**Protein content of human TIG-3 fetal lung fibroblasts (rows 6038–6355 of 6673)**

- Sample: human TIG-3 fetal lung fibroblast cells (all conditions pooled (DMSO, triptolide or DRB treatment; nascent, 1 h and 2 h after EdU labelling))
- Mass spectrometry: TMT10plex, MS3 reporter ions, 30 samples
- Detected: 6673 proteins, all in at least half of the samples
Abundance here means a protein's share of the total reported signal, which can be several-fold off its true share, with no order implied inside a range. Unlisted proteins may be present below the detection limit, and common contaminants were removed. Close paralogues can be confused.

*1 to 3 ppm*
Gene	Accession	Name
ABL2	P42684	Tyrosine-protein kinase ABL2
ACOT1/ACOT2	Q86TX2	Acyl-coenzyme A thioesterase 1
ACSF2	Q96CM8	Medium-chain acyl-CoA ligase ACSF2, mitochondrial
ADAMTSL1	Q8N6G6	ADAMTS-like protein 1
ADAT1	Q9BUB4	tRNA-specific adenosine deaminase 1
ADGRA3	Q8IWK6	Adhesion G protein-coupled receptor A3
AFAP1L1	Q8TED9	Actin filament-associated protein 1-like 1
AGPAT4	Q9NRZ5	1-acyl-sn-glycerol-3-phosphate acyltransferase delta
ANGEL2	Q5VTE6	Protein angel homolog 2
ANKRD16	Q6P6B7	Ankyrin repeat domain-containing protein 16
APLF	Q8IW19	Aprataxin and PNK-like factor
ARHGAP32	A7KAX9	Rho GTPase-activating protein 32
ARL10	Q8N8L6	ADP-ribosylation factor-like protein 10
ARMCX5	Q6P1M9	Armadillo repeat-containing X-linked protein 5
ATF6B	Q99941	Cyclic AMP-dependent transcription factor ATF-6 beta
AXIN1	O15169	Axin-1
B3KS49	B3KS49	Gelsolin
B4DS79	B4DS79	cDNA FLJ56828, highly similar to Adapter-relatedprotein complex 1 beta-1 subunit
BARD1	Q99728	BRCA1-associated RING domain protein 1
BCLAF3	A2AJT9	BCLAF1 and THRAP3 family member 3
BICC1	Q9H694	Protein bicaudal C homolog 1
BID	P55957	BH3-interacting domain death agonist
BLOC1S5	Q8TDH9	Biogenesis of lysosome-related organelles complex 1 subunit 5
BLTP1	Q2LD37	Bridge-like lipid transfer protein family member 1
BMAL1	O00327	Basic helix-loop-helix ARNT-like protein 1
BORCS7	Q96B45	BLOC-1-related complex subunit 7
BRK1	Q8WUW1	Protein BRICK1
BRWD1	Q9NSI6	Bromodomain and WD repeat-containing protein 1
C15orf40	Q8WUR7	UPF0235 protein C15orf40
C1GALT1	Q9NS00	Glycoprotein-N-acetylgalactosamine 3-beta-galactosyltransferase 1
C2CD2L	O14523	Phospholipid transfer protein C2CD2L
C2CD3	Q4AC94	C2 domain-containing protein 3
C2orf69	Q8N8R5	Mitochondrial protein C2orf69
CACNB3	P54284	Voltage-dependent L-type calcium channel subunit beta-3
CARD6	Q9BX69	Caspase recruitment domain-containing protein 6
CASP1	P29466	Caspase-1
CCDC57	Q2TAC2	Coiled-coil domain-containing protein 57
CCDC71	Q8IV32	Coiled-coil domain-containing protein 71
CDKN2A	Q8N726	Tumor suppressor ARF
CEP112	Q8N8E3	Centrosomal protein of 112 kDa
CEP128	Q6ZU80	Centrosomal protein of 128 kDa
CEP76	Q8TAP6	Centrosomal protein of 76 kDa
CERT1	Q9Y5P4	Ceramide transfer protein
CETN3	O15182	Centrin-3
CFAP157	Q5JU67	Cilia- and flagella-associated protein 157
CFAP36	Q96G28	Cilia- and flagella-associated protein 36
CHAC2	Q8WUX2	Glutathione-specific gamma-glutamylcyclotransferase 2
CHIC2	Q9UKJ5	Cysteine-rich hydrophobic domain-containing protein 2
CHML	P26374	Rab proteins geranylgeranyltransferase component A 2
CHMP5	Q9NZZ3	Charged multivesicular body protein 5
CIBAR1	A1XBS5	CBY1-interacting BAR domain-containing protein 1
CLNS1A	P54105	Methylosome subunit pICln
CMTR2	Q8IYT2	Cap-specific mRNA (nucleoside-2'-O-)-methyltransferase 2
COPRS	Q9NQ92	Coordinator of PRMT5 and differentiation stimulator
CPT2	P23786	Carnitine O-palmitoyltransferase 2, mitochondrial
CRAT	P43155	Carnitine O-acetyltransferase
CRBN	Q96SW2	Protein cereblon
CRCP	O75575	DNA-directed RNA polymerase III subunit RPC9
CYTH1	Q15438	Cytohesin-1
DAGLB	Q8NCG7	Diacylglycerol lipase-beta
DALRD3	Q5D0E6	DALR anticodon-binding domain-containing protein 3
DCAF11	Q8TEB1	DDB1- and CUL4-associated factor 11
DCAF4	Q8WV16	DDB1- and CUL4-associated factor 4
DCAF5	Q96JK2	DDB1- and CUL4-associated factor 5
DCHS1	Q96JQ0	Protocadherin-16
DCP2	Q8IU60	m7GpppN-mRNA hydrolase
DCXR	Q7Z4W1	L-xylulose reductase
DDX60L	Q5H9U9	Probable ATP-dependent RNA helicase DDX60-like
DEF8	Q6ZN54	Differentially expressed in FDCP 8 homolog
DNA2	P51530	DNA replication ATP-dependent helicase/nuclease DNA2
DOHH	Q9BU89	Deoxyhypusine hydroxylase
DPH1	Q9BZG8	2-(3-amino-3-carboxypropyl)histidine synthase subunit 1
DTNA	Q9Y4J8	Dystrobrevin alpha
DUSP10	Q9Y6W6	Dual specificity protein phosphatase 10
DUSP23	Q9BVJ7	Dual specificity protein phosphatase 23
EFS	O43281	Embryonal Fyn-associated substrate
EHHADH	Q08426	Peroxisomal bifunctional enzyme
ELP5	Q8TE02	Elongator complex protein 5
ENDOD1	O94919	Endonuclease domain-containing 1 protein
EPB41	P11171	Protein 4.1
EXO1	Q9UQ84	Exonuclease 1
EXTL2	Q9UBQ6	Exostosin-like 2
FAAP100	Q0VG06	Fanconi anemia core complex-associated protein 100
FAM107B	Q9H098	Protein FAM107B
FAM204A	Q9H8W3	Protein FAM204A
FAM8A1	Q9UBU6	Protein FAM8A1
FAM98C	Q17RN3	Protein FAM98C
FBXL17	Q9UF56	F-box/LRR-repeat protein 17
FEM1C/FEM1A	Q96JP0	Protein fem-1 homolog C
FHIP1B	Q8N612	FHF complex subunit HOOK-interacting protein 1B
FIRRM	Q9NSG2	FIGNL1-interacting regulator of recombination and mitosis
FLRT2	O43155	Leucine-rich repeat transmembrane protein FLRT2
FOXN3	O00409	Forkhead box protein N3
FOXP4	Q8IVH2	Forkhead box protein P4
FPGS	Q05932	Folylpolyglutamate synthase, mitochondrial
FST	P19883	Follistatin
GALM	Q96C23	Galactose mutarotase
GARRE1	O15063	Granule associated Rac and RHOG effector protein 1
GFUS	Q13630	GDP-L-fucose synthase
GHITM	Q9H3K2	Growth hormone-inducible transmembrane protein
GJC1	P36383	Gap junction gamma-1 protein
GMIP	Q9P107	GEM-interacting protein
GNAI1	P63096	Guanine nucleotide-binding protein G(i) subunit alpha-1
GOLPH3L	Q9H4A5	Golgi phosphoprotein 3-like
GPATCH2	Q9NW75	G patch domain-containing protein 2
GPD1L	Q8N335	Glycerol-3-phosphate dehydrogenase 1-like protein
GUCD1	Q96NT3	Protein GUCD1
HGSNAT	Q68CP4	Heparan-alpha-glucosaminide N-acetyltransferase
HIVEP2	P31629	Transcription factor HIVEP2
HLF	Q16534	Hepatic leukemia factor
HMGN5	P82970	High mobility group nucleosome-binding domain-containing protein 5
HOOK2	Q96ED9	Protein Hook homolog 2
HSPA4L	O95757	Heat shock 70 kDa protein 4L
IFI35	P80217	Interferon-induced 35 kDa protein
IFT20	Q8IY31	Intraflagellar transport protein 20 homolog
IFT46	Q9NQC8	Intraflagellar transport protein 46 homolog
IFT70B/IFT70A	Q8N4P2	Intraflagellar transport protein 70B
IGF1R	P08069	Insulin-like growth factor 1 receptor
ILRUN	Q9H6K1	Protein ILRUN
INIP	Q9NRY2	SOSS complex subunit C
INO80D	Q53TQ3	INO80 complex subunit D
INPP4B	O15327	Inositol polyphosphate 4-phosphatase type II
IRF9	Q00978	Interferon regulatory factor 9
IRS2	Q9Y4H2	Insulin receptor substrate 2
ITGB1BP1	O14713	Integrin beta-1-binding protein 1
ITPRIPL2	Q3MIP1	Inositol 1,4,5-trisphosphate receptor-interacting protein-like 2
IVNS1ABP	Q9Y6Y0	Influenza virus NS1A-binding protein
KATNIP	O60303	Katanin-interacting protein
KCTD1	Q719H9	BTB/POZ domain-containing protein KCTD1
KCTD15	Q96SI1	BTB/POZ domain-containing protein KCTD15
KCTD21	Q4G0X4	BTB/POZ domain-containing protein KCTD21
KCTD7	Q96MP8	BTB/POZ domain-containing protein KCTD7
KIAA0319L	Q8IZA0	Dyslexia-associated protein KIAA0319-like protein
KLHDC2	Q9Y2U9	Kelch domain-containing protein 2
KLHL26	Q53HC5	Kelch-like protein 26
KMT5A	Q9NQR1	N-lysine methyltransferase KMT5A
KRT8	P05787	Keratin, type II cytoskeletal 8
KSR1	Q8IVT5	Kinase suppressor of Ras 1
LNX2	Q8N448	Ligand of Numb protein X 2
LOXL1	Q08397	Lysyl oxidase homolog 1
LRIG3	Q6UXM1	Leucine-rich repeats and immunoglobulin-like domains protein 3
LRP12	Q9Y561	Low-density lipoprotein receptor-related protein 12
LYSMD3	Q7Z3D4	LysM and putative peptidoglycan-binding domain-containing protein 3
MAD2L1BP	Q15013	MAD2L1-binding protein
MALSU1	Q96EH3	Mitochondrial assembly of ribosomal large subunit protein 1
MARCHF6	O60337	E3 ubiquitin-protein ligase MARCHF6
MAST2	Q6P0Q8	Microtubule-associated serine/threonine-protein kinase 2
MED19	A0JLT2	Mediator of RNA polymerase II transcription subunit 19
MED22	Q15528	Mediator of RNA polymerase II transcription subunit 22
METTL18	O95568	Histidine protein methyltransferase 1 homolog
METTL26	Q96S19	Methyltransferase-like 26
MIGA1	Q8NAN2	Mitoguardin 1
MLLT3	P42568	Protein AF-9
MORC4	Q8TE76	MORC family CW-type zinc finger protein 4
MRPL17	Q9NRX2	Large ribosomal subunit protein bL17m
MSL1	Q68DK7	Male-specific lethal 1 homolog
MYBL2	P10244	Myb-related protein B
MYG1	Q9HB07	MYG1 exonuclease
N4BP2	Q86UW6	NEDD4-binding protein 2
NADSYN1	Q6IA69	Glutamine-dependent NAD(+) synthetase
NCOA7	Q8NI08	Nuclear receptor coactivator 7
NDUFAF4	Q9P032	NADH dehydrogenase [ubiquinone] 1 alpha subcomplex assembly factor 4
NDUFB11	Q9NX14	NADH dehydrogenase [ubiquinone] 1 beta subcomplex subunit 11, mitochondrial
NEB	P20929	Nebulin
NEU1	Q99519	Sialidase-1
NFKBIE	O00221	NF-kappa-B inhibitor epsilon
NHSL2	Q5HYW2	NHS-like protein 2
NOL4L	Q96MY1	Nucleolar protein 4-like
NRAS	P01111	GTPase NRas
NRDE2	Q9H7Z3	Nuclear exosome regulator NRDE2
NUBP2	Q9Y5Y2	Cytosolic Fe-S cluster assembly factor NUBP2
NUBPL	Q8TB37	Iron-sulfur cluster transfer protein NUBPL
NUTF2	P61970	Nuclear transport factor 2
OGG1	H7BXZ1	N-glycosylase/DNA lyase
OIP5	O43482	Protein Mis18-beta
OTUD5	Q96G74	OTU domain-containing protein 5
PAN2	Q504Q3	PAN2-PAN3 deadenylation complex catalytic subunit PAN2
PARD6G	Q9BYG4	Partitioning defective 6 homolog gamma
PBX3	P40426	Pre-B-cell leukemia transcription factor 3
PCCB	P05166	Propionyl-CoA carboxylase beta chain, mitochondrial
PCDHGA3/PCDHGA6/PCDHGA1/…	Q9Y5H0	Protocadherin gamma-A3
PCGF5	Q86SE9	Polycomb group RING finger protein 5
PEX5	P50542	Peroxisomal targeting signal 1 receptor
PFKFB4	Q16877	6-phosphofructo-2-kinase/fructose-2,6-bisphosphatase 4
PGLS	O95336	6-phosphogluconolactonase
PHETA2	Q6ICB4	Sesquipedalian-2
PIAS4	Q8N2W9	E3 SUMO-protein ligase PIAS4
PIK3CB	P42338	Phosphatidylinositol 4,5-bisphosphate 3-kinase catalytic subunit beta isoform
PLCB1	Q9NQ66	1-phosphatidylinositol 4,5-bisphosphate phosphodiesterase beta-1
PLD2	O14939	Phospholipase D2
PLEK	P08567	Pleckstrin
PLXDC2	Q6UX71	Plexin domain-containing protein 2
POLL	Q9UGP5	DNA polymerase lambda
POLR3G	O15318	DNA-directed RNA polymerase III subunit RPC7
POSTN	Q15063	Periostin
PPARD	Q03181	Peroxisome proliferator-activated receptor delta
PRCP	P42785	Lysosomal Pro-X carboxypeptidase
PRIMPOL	Q96LW4	DNA-directed primase/polymerase protein
PRKAG2	Q9UGJ0	5'-AMP-activated protein kinase subunit gamma-2
PRNP	P04156	Major prion protein
PRPF40B	Q6NWY9	Pre-mRNA-processing factor 40 homolog B
PRTFDC1	Q9NRG1	Phosphoribosyltransferase domain-containing protein 1
PSMB9	P28065	Proteasome subunit beta type-9
PSMC3IP	Q9P2W1	Homologous-pairing protein 2 homolog
PTDSS2	Q9BVG9	Phosphatidylserine synthase 2
PTGR3	Q8N4Q0	Prostaglandin reductase 3
PTGS1	P23219	Prostaglandin G/H synthase 1
PUS3	Q9BZE2	tRNA pseudouridine(38/39) synthase
PUSL1	Q8N0Z8	tRNA pseudouridine synthase-like 1
PWWP3A	Q2TAK8	PWWP domain-containing DNA repair factor 3A
Q8NBM1	Q8NBM1	adenylate cyclase
R3HCC1L	Q7Z5L2	Coiled-coil domain-containing protein R3HCC1L
RABL2B/RABL2A	Q9UNT1	Rab-like protein 2B
RANGRF	Q9HD47	Ran guanine nucleotide release factor
RBBP9	O75884	Serine hydrolase RBBP9
RELB	Q01201	Transcription factor RelB
REV3L	O60673	DNA polymerase zeta catalytic subunit
RGCC	Q9H4X1	Regulator of cell cycle RGCC
RHBDF1	Q96CC6	Inactive rhomboid protein 1
RNF166	Q96A37	E3 ubiquitin-protein ligase RNF166
RNF34	Q969K3	E3 ubiquitin-protein ligase RNF34
RNF41	Q9H4P4	E3 ubiquitin-protein ligase NRDP1
RPS6KC1	Q96S38	Ribosomal protein S6 kinase delta-1
RTKN	Q9BST9	Rhotekin
RTL8C/RTL8B	A6ZKI3	Retrotransposon Gag-like protein 8C
RUSC2	Q8N2Y8	AP-4 complex accessory subunit RUSC2
RUSF1	Q96GQ5	RUS family member 1
RWDD1	Q9H446	RWD domain-containing protein 1
RWDD2B	P57060	RWD domain-containing protein 2B
SASS6	Q6UVJ0	Spindle assembly abnormal protein 6 homolog
SCLY	Q96I15	Selenocysteine lyase
SELENOS	Q9BQE4	Selenoprotein S
SEPHS2	Q99611	Selenide, water dikinase 2
SERPINB7	O75635	Serpin B7
SFRP1	Q8N474	Secreted frizzled-related protein 1
SGSH	P51688	N-sulphoglucosamine sulphohydrolase
SHPK	Q9UHJ6	Sedoheptulokinase
SHROOM4	Q9ULL8	Protein Shroom4
SIAH1/SIAH2	Q8IUQ4	E3 ubiquitin-protein ligase SIAH1
SIK3	Q9Y2K2	Serine/threonine-protein kinase SIK3
SIKE1	Q9BRV8	Suppressor of IKBKE 1
SIMC1	Q8NDZ2	SUMO-interacting motif-containing protein 1
SLC12A9	Q9BXP2	Solute carrier family 12 member 9
SLC35B3	Q9H1N7	Adenosine 3'-phospho 5'-phosphosulfate transporter 2
SMAD1	Q15797	Mothers against decapentaplegic homolog 1
SNX15	Q9NRS6	Sorting nexin-15
SNX24/SNX22	Q9Y343	Sorting nexin-24
SNX30	Q5VWJ9	Sorting nexin-30
SPG7	Q9UQ90	Mitochondrial inner membrane m-AAA protease component paraplegin
SPICE1	Q8N0Z3	Spindle and centriole-associated protein 1
SPIRE1	Q08AE8	Protein spire homolog 1
SPNS1	Q9H2V7	Protein spinster homolog 1
SPON2	Q9BUD6	Spondin-2
ST3GAL1	Q11201	CMP-N-acetylneuraminate-beta-galactosamide-alpha-2,3-sialyltransferase 1
STARD4	Q96DR4	StAR-related lipid transfer protein 4
STX1B	P61266	Syntaxin-1B
SUPT7L	O94864	STAGA complex 65 subunit gamma
SYNPO2	Q9UMS6	Synaptopodin-2
SYTL2	Q9HCH5	Synaptotagmin-like protein 2
TADA3	O75528	Transcriptional adapter 3
TAF3	Q5VWG9	Transcription initiation factor TFIID subunit 3
TARS3	A2RTX5	Threonine--tRNA ligase 2, cytoplasmic
TATDN2	Q93075	3'-5' RNA nuclease TATDN2
TBC1D13	Q9NVG8	TBC1 domain family member 13
TBC1D22A	Q8WUA7	TBC1 domain family member 22A
TCF4	P15884	Transcription factor 4
TCF7L2	Q9NQB0	Transcription factor 7-like 2
TEP1	Q99973	Telomerase protein component 1
THBS2	P35442	Thrombospondin-2
TINF2	Q9BSI4	TERF1-interacting nuclear factor 2
TMBIM1	F8WDY4	Protein lifeguard 3
TMEM132A	Q24JP5	Transmembrane protein 132A
TMEM245	Q9H330	Transmembrane protein 245
TMEM63A	O94886	Mechanosensitive cation channel TMEM63A
TNFAIP1	Q13829	BTB/POZ domain-containing adapter for CUL3-mediated RhoA degradation protein 2
TNFAIP2	Q03169	Tumor necrosis factor alpha-induced protein 2
TNFAIP3	P21580	Tumor necrosis factor alpha-induced protein 3
TNIK	Q9UKE5	TRAF2 and NCK-interacting protein kinase
TPRG1L	Q5T0D9	Tumor protein p63-regulated gene 1-like protein
TRAPPC6B	Q86SZ2	Trafficking protein particle complex subunit 6B
TTC3	P53804	E3 ubiquitin-protein ligase TTC3
TVP23B/TVP23C	Q9NYZ1	Golgi apparatus membrane protein TVP23 homolog B
TXNDC11	Q6PKC3	Thioredoxin domain-containing protein 11
UBL3	O95164	Ubiquitin-like protein 3
ULK3	Q6PHR2	Serine/threonine-protein kinase ULK3
UQCC1	Q9NVA1	Ubiquinol-cytochrome c reductase complex assembly factor 1
USP40	Q9NVE5	Ubiquitin carboxyl-terminal hydrolase 40
USP42	Q9H9J4	Ubiquitin carboxyl-terminal hydrolase 42
UTY	E1U1M3	[histone H3]-trimethyl-L-lysine(27) demethylase
VAMP4	O75379	Vesicle-associated membrane protein 4
VAMP5	O95183	Vesicle-associated membrane protein 5
VPS13D	Q5THJ4	Intermembrane lipid transfer protein VPS13D
VRK3	Q8IV63	Serine/threonine-protein kinase VRK3
VTI1A	Q96AJ9	Vesicle transport through interaction with t-SNAREs homolog 1A
WDCP	Q9H6R7	WD repeat and coiled-coil-containing protein
WDR4	P57081	tRNA (guanine-N(7)-)-methyltransferase non-catalytic subunit WDR4
WDSUB1	Q8N9V3	WD repeat, SAM and U-box domain-containing protein 1
WHR1	P49842	Winged helix repair factor 1
WWC2	Q6AWC2	Protein WWC2
XPA	P23025	DNA repair protein complementing XP-A cells
ZBTB12	Q9Y330	Zinc finger and BTB domain-containing protein 12
ZBTB20	Q9HC78	Zinc finger and BTB domain-containing protein 20
ZBTB9/ZBTB22	Q96C00	Zinc finger and BTB domain-containing protein 9
ZC3H12C	Q9C0D7	Probable ribonuclease ZC3H12C
ZDHHC21	Q8IVQ6	Palmitoyltransferase ZDHHC21
ZFAND5	O76080	AN1-type zinc finger protein 5
ZFPM1	Q8IX07	Zinc finger protein ZFPM1
ZNF189	O75820	Zinc finger protein 189
ZNF195	O14628	Zinc finger protein 195
ZNF250	P15622	Zinc finger protein 250
ZNF507	Q8TCN5	Zinc finger protein 507
ZNF561/ZNF562	Q8N587	Zinc finger protein 561
ZNF646	O15015	Zinc finger protein 646
ZNF768	Q9H5H4	Zinc finger protein 768
ZNF771	Q7L3S4	Zinc finger protein 771
ZRSR2	Q15696	U2 small nuclear ribonucleoprotein auxiliary factor 35 kDa subunit-related protein 2
ZSCAN18	Q8TBC5	Zinc finger and SCAN domain-containing protein 18
ZSCAN26	Q16670	Zinc finger and SCAN domain-containing protein 26